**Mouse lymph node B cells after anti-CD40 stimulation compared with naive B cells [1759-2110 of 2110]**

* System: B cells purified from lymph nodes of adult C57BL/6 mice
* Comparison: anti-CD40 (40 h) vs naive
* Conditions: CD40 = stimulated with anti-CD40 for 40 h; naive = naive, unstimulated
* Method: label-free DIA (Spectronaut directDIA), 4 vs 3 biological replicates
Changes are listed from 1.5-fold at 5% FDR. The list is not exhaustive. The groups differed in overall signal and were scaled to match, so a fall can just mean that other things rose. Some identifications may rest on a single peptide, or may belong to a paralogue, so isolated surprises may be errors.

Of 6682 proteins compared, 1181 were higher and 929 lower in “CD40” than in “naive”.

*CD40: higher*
symbol	protein_name	factor
Tpd52l2	Tumor protein D54	1.7-fold
Nfkbie	NF-kappa-B inhibitor epsilon	1.7-fold
Clec2d	C-type lectin domain family 2 member D	1.7-fold
Rabac1	Prenylated Rab acceptor protein 1	1.7-fold
Zdhhc5	Palmitoyltransferase ZDHHC5	1.7-fold
Ranbp1	Ran-specific GTPase-activating protein	1.7-fold
Upf1	Regulator of nonsense transcripts 1	1.7-fold
Pelo	Protein pelota homolog	1.7-fold
Hgh1	Protein HGH1 homolog	1.7-fold
Ndufb1	NADH dehydrogenase [ubiquinone] 1 beta subcomplex subunit 1	1.7-fold
Kpna3	Importin subunit alpha-4	1.7-fold
Fkbp8	Peptidyl-prolyl cis-trans isomerase FKBP8	1.7-fold
Sfr1	Swi5-dependent recombination DNA repair protein 1 homolog	1.7-fold
Otud4	OTU domain-containing protein 4	1.7-fold
Map1lc3b	Microtubule-associated protein 1 light chain 3 beta	1.7-fold
Taf15	Q8TAF15 RNA polymerase II, TATA box binding protein (TBP)-associated factor	1.7-fold
Tprn	Taperin	1.7-fold
Trmt112	Multifunctional methyltransferase subunit TRM112-like protein	1.7-fold
Hgfac	Hepatocyte growth factor activator serine protease	1.7-fold
Bckdk	Branched-chain alpha-ketoacid dehydrogenase kinase	1.7-fold
Slc7a6os	Probable RNA polymerase II nuclear localization protein SLC7A6OS	1.7-fold
Psmb6	Proteasome subunit beta type-6	1.7-fold
Tbrg1	Transforming growth factor beta regulator 1	1.7-fold
Cdk2ap1	Cyclin-dependent kinase 2-associated protein 1	1.7-fold
Ubac2	Ubiquitin-associated domain-containing protein 2	1.7-fold
Nampt	Nicotinamide phosphoribosyltransferase	1.7-fold
Ythdf2	YTH domain-containing family protein 2	1.7-fold
Fam98a	Protein FAM98A	1.7-fold
Ptprj	Receptor-type tyrosine-protein phosphatase eta	1.6-fold
Ascc3	Activating signal cointegrator 1 complex subunit 3	1.6-fold
Arhgap24	Rho GTPase-activating protein 24	1.6-fold
Shmt1	Serine hydroxymethyltransferase, cytosolic	1.6-fold
Irf8	Interferon regulatory factor 8	1.6-fold
Pnisr	Arginine/serine-rich protein PNISR	1.6-fold
Relb	Transcription factor RelB	1.6-fold
Cr1l	Complement component receptor 1-like protein	1.6-fold
Mvp	Major vault protein	1.6-fold
Cyb561a3	Lysosomal membrane ascorbate-dependent ferrireductase CYB561A3	1.6-fold
Rpl9	Large ribosomal subunit protein uL6	1.6-fold
Unc93b1	Protein unc-93 homolog B1	1.6-fold
Vps13a	Intermembrane lipid transfer protein VPS13A	1.6-fold
Dhx37	Q6DEAH (Asp-Glu-Ala-His) box polypeptide 37	1.6-fold
Ddx20	Probable ATP-dependent RNA helicase DDX20	1.6-fold
Galnt2	Polypeptide N-acetylgalactosaminyltransferase 2	1.6-fold
Stim2	Stromal interaction molecule 2	1.6-fold
Eif2b3	B1Eukaryotic translation initiation factor 2B, subunit 3	1.6-fold
Jagn1	Protein jagunal homolog 1	1.6-fold
Mrps2	Small ribosomal subunit protein uS2m	1.6-fold
Mrps26	Small ribosomal subunit protein mS26	1.6-fold
Plac8	Placenta-specific gene 8 protein	1.6-fold
Ddx27	Probable ATP-dependent RNA helicase DDX27	1.6-fold
Utp15	U3 small nucleolar RNA-associated protein 15 homolog	1.6-fold
Mtmr14	Phosphatidylinositol-3,5-bisphosphate 3-phosphatase MTMR14	1.6-fold
Coa7	Cytochrome c oxidase assembly factor 7	1.6-fold
G3bp1	Ras GTPase-activating protein-binding protein 1	1.6-fold
Nfkb1	Nuclear factor NF-kappa-B p105 subunit	1.6-fold
Ywhae	14-3-3 protein epsilon	1.6-fold
Ndufaf2	NADH dehydrogenase [ubiquinone] 1 alpha subcomplex assembly factor 2	1.6-fold
Tbl3	Transducin beta-like protein 3	1.6-fold
Eef1a2	Elongation factor 1-alpha 2	1.6-fold
Rb1	Retinoblastoma-associated protein	1.6-fold
Wdr3	WD repeat-containing protein 3	1.6-fold
Ppp4r2	Serine/threonine-protein phosphatase 4 regulatory subunit 2	1.6-fold
Rexo2	Oligoribonuclease, mitochondrial	1.6-fold
Mrpl1	Large ribosomal subunit protein uL1m	1.6-fold
Emc4	ER membrane protein complex subunit 4	1.6-fold
Srfbp1	Serum response factor-binding protein 1	1.6-fold
Apoa1	Apolipoprotein A-I	1.6-fold
Arfgap2	ADP-ribosylation factor GTPase-activating protein 2	1.6-fold
Rbm42	RNA-binding protein 42	1.6-fold
Ciapin1	Anamorsin	1.6-fold
Rpl29	Large ribosomal subunit protein eL29	1.6-fold
Tmem106b	Transmembrane protein 106B	1.6-fold
Rpl6	Large ribosomal subunit protein eL6	1.6-fold
Cacybp	Calcyclin-binding protein	1.6-fold
Lars1	Leucine--tRNA ligase, cytoplasmic	1.6-fold
Rad23b	UV excision repair protein RAD23 homolog B	1.6-fold
Ncl	Nucleolin	1.6-fold
Eif3c	Eukaryotic translation initiation factor 3 subunit C	1.6-fold
Epb41l2	Band 4.1-like protein 2	1.6-fold
Mthfd1	C-1-tetrahydrofolate synthase, cytoplasmic	1.6-fold
Srpra	Signal recognition particle receptor subunit alpha	1.6-fold
Rpap3	RNA polymerase II-associated protein 3	1.6-fold
Rnf185	E3 ubiquitin-protein ligase RNF185	1.6-fold
Telo2	Telomere length regulation protein TEL2 homolog	1.6-fold
Naca	Nascent polypeptide-associated complex subunit alpha, muscle-specific form	1.6-fold
Fhl3	Four and a half LIM domains protein 3	1.6-fold
Cyb5b	Cytochrome b5 type B	1.6-fold
Paip1	Polyadenylate-binding protein-interacting protein 1	1.6-fold
Pih1d1	PIH1 domain-containing protein 1	1.6-fold
Dicer1	Endoribonuclease Dicer	1.6-fold
Os9	Protein OS-9	1.6-fold
Myl12a	Q6Myosin, light chain 12A, regulatory, non-sarcomeric	1.6-fold
Tubb2a	Tubulin beta-2A chain	1.6-fold
Tmed5	Transmembrane emp24 domain-containing protein 5	1.6-fold
Mtx1	Metaxin-1	1.6-fold
Fkbp4	Peptidyl-prolyl cis-trans isomerase FKBP4	1.6-fold
Rpl15	Large ribosomal subunit protein eL15	1.6-fold
Rapgef1	A1Rap guanine nucleotide exchange factor (GEF) 1	1.6-fold
Clpx	ATP-dependent clpX-like chaperone, mitochondrial	1.6-fold
Ipo11	Importin-11	1.6-fold
Tm9sf2	Transmembrane 9 superfamily member 2	1.6-fold
Hint1	Adenosine 5'-monophosphoramidase HINT1	1.6-fold
Cog5	Conserved oligomeric Golgi complex subunit 5	1.6-fold
Snap23	Synaptosomal-associated protein 23	1.6-fold
Pom121	Nuclear envelope pore membrane protein POM 121	1.6-fold
Mrpl44	Large ribosomal subunit protein mL44	1.6-fold
Mesd	LRP chaperone MESD	1.6-fold
Nop14	Nucleolar protein 14	1.6-fold
Glrx3	Glutaredoxin-3	1.6-fold
Ivns1abp	Influenza virus NS1A-binding protein homolog	1.6-fold
Prmt1	Protein arginine N-methyltransferase 1	1.6-fold
Myd88	Myeloid differentiation primary response protein MyD88	1.6-fold
Dcaf8	DDB1- and CUL4-associated factor 8	1.6-fold
Eif2b5	Translation initiation factor eIF2B subunit epsilon	1.6-fold
Pabpc4	Q6Polyadenylate-binding protein	1.6-fold
Eef2	Elongation factor 2	1.6-fold
B3galt6	Beta-1,3-galactosyltransferase 6	1.6-fold
Vamp3	Vesicle-associated membrane protein 3	1.6-fold
Nudt5	ADP-sugar pyrophosphatase	1.6-fold
Lclat1	Lysocardiolipin acyltransferase 1	1.6-fold
Scarb2	Lysosome membrane protein 2	1.6-fold
Cox20	Cytochrome c oxidase assembly protein COX20, mitochondrial	1.6-fold
Rplp0	Large ribosomal subunit protein uL10	1.6-fold
Pwp1	Periodic tryptophan protein 1 homolog	1.6-fold
Wdr6	tRNA (34-2'-O)-methyltransferase regulator WDR6	1.6-fold
Eif5a	Eukaryotic translation initiation factor 5A-1	1.6-fold
Rbm19	Probable RNA-binding protein 19	1.6-fold
Pex14	Peroxisomal membrane protein PEX14	1.6-fold
Kti12	Protein KTI12 homolog	1.6-fold
Naa35	N-alpha-acetyltransferase 35, NatC auxiliary subunit	1.6-fold
Rabl6	Rab-like protein 6	1.6-fold
Riok2	Serine/threonine-protein kinase RIO2	1.6-fold
Get4	Golgi to ER traffic protein 4 homolog	1.6-fold
Hsp90b1	Endoplasmin	1.6-fold
Drg2	Developmentally-regulated GTP-binding protein 2	1.6-fold
Nup214	Nuclear pore complex protein Nup214	1.6-fold
L3mbtl2	Lethal(3)malignant brain tumor-like protein 2	1.6-fold
Col6a1	Collagen alpha-1(VI) chain	1.6-fold
Aimp1	Aminoacyl tRNA synthase complex-interacting multifunctional protein 1	1.6-fold
Sema4b	Semaphorin-4B	1.6-fold
Polr1d	DNA-directed RNA polymerases I and III subunit RPAC2	1.6-fold
Polr3a	B2DNA-directed RNA polymerase subunit	1.6-fold
Polr1c	DNA-directed RNA polymerases I and III subunit RPAC1	1.6-fold
Ythdf3	YTH domain-containing family protein 3	1.6-fold
Rif1	Telomere-associated protein RIF1	1.6-fold
Chmp2b	Charged multivesicular body protein 2b	1.6-fold
Acsl4	Long-chain-fatty-acid--CoA ligase 4	1.6-fold
Sdcbp	Syntenin-1	1.6-fold
Atxn2l	Ataxin-2-like protein	1.6-fold
Aldh18a1	Delta-1-pyrroline-5-carboxylate synthase	1.6-fold
Rps25	Small ribosomal subunit protein eS25	1.6-fold
Snd1	Staphylococcal nuclease domain-containing protein 1	1.6-fold
mt-Nd2	NADH-ubiquinone oxidoreductase chain 2	1.6-fold
Elp6	Elongator complex protein 6	1.6-fold
Memo1	Protein MEMO1	1.6-fold
Ghitm	Growth hormone-inducible transmembrane protein	1.6-fold
Mrps18a	Large ribosomal subunit protein mL66	1.5-fold
Thumpd3	tRNA (guanine(6)-N(2))-methyltransferase THUMP3	1.5-fold
Emc3	ER membrane protein complex subunit 3	1.5-fold
Dlg1	Disks large homolog 1	1.5-fold
Eif2b4	Translation initiation factor eIF2B subunit delta	1.5-fold
Khdc4	KH homology domain-containing protein 4	1.5-fold
Nomo1	BOS complex subunit NOMO1	1.5-fold
Noc4l	Nucleolar complex protein 4 homolog	1.5-fold
Ncf1	Neutrophil cytosol factor 1	1.5-fold
Cdv3	Protein CDV3	1.5-fold
Lman1	Protein ERGIC-53	1.5-fold
Mapk8	Mitogen-activated protein kinase 8	1.5-fold
Igf2	Insulin-like growth factor 2	1.5-fold
Ngdn	Neuroguidin	1.5-fold
Pdap1	28 kDa heat- and acid-stable phosphoprotein	1.5-fold
Mrpl40	Large ribosomal subunit protein mL40	1.5-fold
Aarsd1	Alanyl-tRNA editing protein Aarsd1	1.5-fold
Ywhag	14-3-3 protein gamma	1.5-fold
Fuca1	Tissue alpha-L-fucosidase	1.5-fold
Sec61b	Protein transport protein Sec61 subunit beta	1.5-fold
Yrdc	Threonylcarbamoyl-AMP synthase	1.5-fold
Zcchc7	Zinc finger CCHC domain-containing protein 7	1.5-fold
Rab9a	Ras-related protein Rab-9A	1.5-fold
Thada	tRNA (32-2'-O)-methyltransferase regulator THADA	1.5-fold
Mrps24	Small ribosomal subunit protein uS3m	1.5-fold
Rps5	Small ribosomal subunit protein uS7	1.5-fold
Ecd	Protein ecdysoneless homolog	1.5-fold
Usp36	Ubiquitin carboxyl-terminal hydrolase 36	1.5-fold
Sugt1	Protein SGT1 homolog	1.5-fold
Ccnh	Cyclin-H	1.5-fold
Atp6v1g1	V-type proton ATPase subunit G 1	1.5-fold
Cox7a2l	Cytochrome c oxidase subunit 7A2-like, mitochondrial	1.5-fold
Scaf11	E9SR-related CTD-associated factor 11	1.5-fold
Aimp2	Aminoacyl tRNA synthase complex-interacting multifunctional protein 2	1.5-fold
Nt5c2	Cytosolic purine 5'-nucleotidase	1.5-fold
Bag6	Large proline-rich protein BAG6	1.5-fold
Ptcd3	Small ribosomal subunit protein mS39	1.5-fold
Pfkp	ATP-dependent 6-phosphofructokinase, platelet type	1.5-fold
Nfrkb	Nuclear factor related to kappa-B-binding protein	1.5-fold
Vav3	Guanine nucleotide exchange factor VAV3	1.5-fold
Nudcd2	NudC domain-containing protein 2	1.5-fold
Rrp12	RRP12-like protein	1.5-fold
Csnk2b	Casein kinase II subunit beta	1.5-fold
Ktn1	Kinectin	1.5-fold
Prcp	Lysosomal Pro-X carboxypeptidase	1.5-fold
Sra1	Steroid receptor RNA activator 1	1.5-fold
Chordc1	Cysteine and histidine-rich domain-containing protein 1	1.5-fold
Rpl30	Large ribosomal subunit protein eL30	1.5-fold
Mrpl23	Large ribosomal subunit protein uL23m	1.5-fold
Tyk2	Non-receptor tyrosine-protein kinase TYK2	1.5-fold
Tpt1	Translationally-controlled tumor protein	1.5-fold
Nvl	Nuclear valosin-containing protein-like	1.5-fold
Pc	Pyruvate carboxylase, mitochondrial	1.5-fold
Irf5	Interferon regulatory factor 5	1.5-fold
Mrps18b	Small ribosomal subunit protein mS40	1.5-fold
Rnaseh2a	Ribonuclease H2 subunit A	1.5-fold
Vps26b	Vacuolar protein sorting-associated protein 26B	1.5-fold
Nudt2	Bis(5'-nucleosyl)-tetraphosphatase [asymmetrical]	1.5-fold
Atp5f1c	ATP synthase F(1) complex subunit gamma, mitochondrial	1.5-fold
Nudcd3	NudC domain-containing protein 3	1.5-fold
Abce1	ATP-binding cassette sub-family E member 1	1.5-fold
Zbed5	B2Coiled-coil-helix-coiled-coil-helix domain containing 2-like	1.5-fold
Impa2	Inositol monophosphatase 2	1.5-fold
Jmjd6	Bifunctional arginine demethylase and lysyl-hydroxylase JMJD6	1.5-fold
Tmem109	Voltage-gated monoatomic cation channel TMEM109	1.5-fold
Ikzf1	DNA-binding protein Ikaros	1.5-fold
Nras	GTPase NRas	1.5-fold
Irgq	Immunity-related GTPase family Q protein	1.5-fold
Tfg	Q9PB1 domain-containing protein	1.5-fold
Igf2r	Cation-independent mannose-6-phosphate receptor	1.5-fold
Emc2	ER membrane protein complex subunit 2	1.5-fold
Mphosph10	U3 small nucleolar ribonucleoprotein protein MPP10	1.5-fold
Hikeshi	Protein Hikeshi	1.5-fold
Psmb7	Proteasome subunit beta type-7	1.5-fold
Rpl21	Large ribosomal subunit protein eL21	1.5-fold
Nsa2	Ribosome biogenesis protein NSA2 homolog	1.5-fold
Ncln	BOS complex subunit NCLN	1.5-fold
Mrps7	Small ribosomal subunit protein uS7m	1.5-fold
Trmt1l	tRNA (guanine(27)-N(2))-dimethyltransferase	1.5-fold
Gns	N-acetylglucosamine-6-sulfatase	1.5-fold
Uqcrfs1	Cytochrome b-c1 complex subunit Rieske, mitochondrial	1.5-fold
Sh3bgrl	Adapter Sh3bgrl	1.5-fold

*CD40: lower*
gene	protein	factor
Hp1bp3	Heterochromatin protein 1-binding protein 3	1.6-fold
Man2a1	Alpha-mannosidase 2	1.6-fold
Prkdc	DNA-dependent protein kinase catalytic subunit	1.6-fold
Cbx3	Chromobox protein homolog 3	1.6-fold
Bag5	BAG family molecular chaperone regulator 5	1.6-fold
Blvrb	Flavin reductase (NADPH)	1.6-fold
Napg	Gamma-soluble NSF attachment protein	1.6-fold
Gmeb2	Glucocorticoid modulatory element-binding protein 2	1.6-fold
Cript	Cysteine-rich PDZ-binding protein	1.6-fold
Taf9	Transcription initiation factor TFIID subunit 9	1.6-fold
Osbpl2	Oxysterol-binding protein-related protein 2	1.6-fold
Tmem201	Transmembrane protein 201	1.6-fold
Man2b1	Lysosomal alpha-mannosidase	1.6-fold
Man2c1	Alpha-mannosidase 2C1	1.6-fold
Grap2	GRB2-related adaptor protein 2	1.6-fold
Map3k3	Mitogen-activated protein kinase kinase kinase 3	1.6-fold
Ndufa13	NADH dehydrogenase [ubiquinone] 1 alpha subcomplex subunit 13	1.6-fold
Pofut1	GDP-fucose protein O-fucosyltransferase 1	1.6-fold
Senp7	Sentrin-specific protease 7	1.6-fold
Mpi	Mannose-6-phosphate isomerase	1.6-fold
Rras	Ras-related protein R-Ras	1.6-fold
Galk2	N-acetylgalactosamine kinase	1.6-fold
Wdr24	GATOR2 complex protein WDR24	1.6-fold
Arhgap4	Q80Rho GTPase activating protein 4	1.6-fold
Selenot	Thioredoxin reductase-like selenoprotein T	1.6-fold
Slc28a2	Sodium/nucleoside cotransporter 2	1.6-fold
Traf5	TNF receptor-associated factor 5	1.6-fold
Morc2a	ATPase MORC2A	1.6-fold
Ctsh	Pro-cathepsin H	1.6-fold
Fam76a	Protein FAM76A	1.6-fold
Dmxl1	DmX-like protein 1	1.6-fold
Akap13	A-kinase anchor protein 13	1.6-fold
Mzt2	Mitotic-spindle organizing protein 2	1.6-fold
Atg2a	Autophagy-related protein 2 homolog A	1.6-fold
Ahcy	Adenosylhomocysteinase	1.6-fold
Hmgn1	Non-histone chromosomal protein HMG-14	1.6-fold
Prune1	Exopolyphosphatase PRUNE1	1.6-fold
Kmt2d	Histone-lysine N-methyltransferase 2D	1.5-fold
Prdx5	Peroxiredoxin-5, mitochondrial	1.5-fold
Osbpl7	A2Oxysterol-binding protein	1.5-fold
Arhgap45	Rho GTPase-activating protein 45	1.5-fold
Lipe	Hormone-sensitive lipase	1.5-fold
Sephs1	Selenide, water dikinase 1	1.5-fold
Relch	RAB11-binding protein RELCH	1.5-fold
Psmd5	26S proteasome non-ATPase regulatory subunit 5	1.5-fold
Washc5	WASH complex subunit 5	1.5-fold
Setdb2	Histone-lysine N-methyltransferase SETDB2	1.5-fold
Gabpb2	GA-binding protein subunit beta-2	1.5-fold
Bnip2	BCL2/adenovirus E1B 19 kDa protein-interacting protein 2	1.5-fold
Usf2	Upstream stimulatory factor 2	1.5-fold
Synj1	Synaptojanin-1	1.5-fold
Kdm5a	Lysine-specific demethylase 5A	1.5-fold
Wars2	Tryptophan--tRNA ligase, mitochondrial	1.5-fold
Irak2	Interleukin-1 receptor-associated kinase-like 2	1.5-fold
Cep192	E9Q4Centrosomal protein 192	1.5-fold
Fam3a	Protein FAM3A	1.5-fold
Chd2	Chromodomain-helicase-DNA-binding protein 2	1.5-fold
Celf1	CUGBP Elav-like family member 1	1.5-fold
Mgmt	Methylated-DNA--protein-cysteine methyltransferase	1.5-fold
Tnfaip8l2	Tumor necrosis factor alpha-induced protein 8-like protein 2	1.5-fold
Clcn7	H(+)/Cl(-) exchange transporter 7	1.5-fold
Lancl2	LanC-like protein 2	1.5-fold
Nipsnap1	Protein NipSnap homolog 1	1.5-fold
Pknox1	Homeobox protein PKNOX1	1.5-fold
Vim	Vimentin	1.5-fold
Ctcf	Transcriptional repressor CTCF	1.5-fold
Cstf2	Cleavage stimulation factor subunit 2	1.5-fold
Zdhhc20	Palmitoyltransferase ZDHHC20	1.5-fold
Cpne1	Copine-1	1.5-fold
Pycr3	Pyrroline-5-carboxylate reductase 3	1.5-fold
Dcps	m7GpppX diphosphatase	1.5-fold
Nfatc2ip	NFATC2-interacting protein	1.5-fold
Acss1	Acetyl-coenzyme A synthetase 2-like, mitochondrial	1.5-fold
Kcmf1	E3 ubiquitin-protein ligase KCMF1	1.5-fold
Bcl11a	BCL11 transcription factor A	1.5-fold
Maz	Myc-associated zinc finger protein	1.5-fold
Ndufa12	NADH dehydrogenase [ubiquinone] 1 alpha subcomplex subunit 12	1.5-fold
Ctc1	CST complex subunit CTC1	1.5-fold
Nqo2	Ribosyldihydronicotinamide dehydrogenase [quinone]	1.5-fold
Igkv9-120	Immunoglobulin kappa chain variable 9-120	1.5-fold
Unc119	Protein unc-119 homolog A	1.5-fold
Traf3ip3	TRAF3-interacting JNK-activating modulator	1.5-fold
Bpnt1	3'(2'),5'-bisphosphate nucleotidase 1	1.5-fold
Nif3l1	NIF3-like protein 1	1.5-fold
Mtfr1l	Mitochondrial fission regulator 1-like	1.5-fold
Pxk	PX domain-containing protein kinase-like protein	1.5-fold
Ugdh	UDP-glucose 6-dehydrogenase	1.5-fold
Uhrf2	E3 ubiquitin-protein ligase UHRF2	1.5-fold
Pigu	GPI-anchor transamidase component PIGU	1.5-fold
Dpf2	Zinc finger protein ubi-d4	1.5-fold
Rhoa	Transforming protein RhoA	1.5-fold
Cmas	N-acylneuraminate cytidylyltransferase	1.5-fold
Bach2	Transcription regulator protein BACH2	1.5-fold
Gga2	ADP-ribosylation factor-binding protein GGA2	1.5-fold
Chm	Rab proteins geranylgeranyltransferase component A 1	1.5-fold
Padi2	Protein-arginine deiminase type-2	1.5-fold
Pold4	DNA polymerase delta subunit 4	1.5-fold
Sfxn3	Sideroflexin-3	1.5-fold
Oas1a	2'-5'-oligoadenylate synthase 1A	1.5-fold
H1-4	Histone H1.4	1.5-fold
Agap2	Arf-GAP with GTPase, ANK repeat and PH domain-containing protein 2	1.5-fold
Sptbn1	Spectrin beta chain, non-erythrocytic 1	1.5-fold
Celf2	CUGBP Elav-like family member 2	1.5-fold
Atp2a3	Sarcoplasmic/endoplasmic reticulum calcium ATPase 3	1.5-fold
Pogz	Pogo transposable element with ZNF domain	1.5-fold
Zbtb7a	Zinc finger and BTB domain-containing protein 7A	1.5-fold
Filip1l	Filamin A-interacting protein 1-like	1.5-fold
Brat1	Integrator complex assembly factor BRAT1	1.5-fold
Pnp	Purine nucleoside phosphorylase	1.5-fold
Pxn	Paxillin	1.5-fold
Hcfc2	Host cell factor 2	1.5-fold
Kpna1	Importin subunit alpha-5	1.5-fold
Tuba4a	Tubulin alpha-4A chain	1.5-fold